ECI1 (Uncharacterized protein) in Cavia porcellus [H0UXN5]

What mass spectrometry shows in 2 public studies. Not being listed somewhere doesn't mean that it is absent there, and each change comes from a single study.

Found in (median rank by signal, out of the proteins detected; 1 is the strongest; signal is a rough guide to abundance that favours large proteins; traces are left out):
- retina  rank 1000 of 6600 (1 study)
- choroid  rank 1500 of 6700 (1 study)
- cochlea  rank 840 of 1300 (1 study)
- sclera  rank 1900 of 6100 (1 study)